## BT_1200 DUF4251 domain-containing protein, Bacteroides thetaiotaomicron [Q8A8G7]

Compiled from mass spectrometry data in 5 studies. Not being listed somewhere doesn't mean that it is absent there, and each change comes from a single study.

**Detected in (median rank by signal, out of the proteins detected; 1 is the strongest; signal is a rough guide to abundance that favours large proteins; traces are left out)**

• cultured cells (Bacteroides thetaiotaomicron with Agathobacter rectalis)  rank 460 of 2000 (1 study)
• cultured cells  rank 560 of 1900 (4 studies, 410 to 990)

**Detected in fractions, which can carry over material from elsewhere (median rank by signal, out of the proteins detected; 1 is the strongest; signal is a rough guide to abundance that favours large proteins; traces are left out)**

• cultured cells, outer membrane vesicles  rank 170 of 760 (1 study)

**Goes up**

• Bacteroides thetaiotaomicron grown anaerobically in mGAM medium | co-culture with Agathobacter rectalis vs mono-culture | 1.7-fold (n=4)
• outer membrane vesicles from cultures of Bacteroides thetaiotaomicron VPI-5482 | glucose-6-phosphate dehydrogenase (BT1221) deletion vs wild type | 2-fold (n=5)
• whole cells of Bacteroides thetaiotaomicron VPI-5482 | BT1221 (G6PDH) deletion vs wild type | 1.6-fold (n=6)

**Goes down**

• whole cells of Bacteroides thetaiotaomicron VPI-5482 | ppGpp0 in rokA deletion vs rokA deletion alone | 1.9-fold (n=5)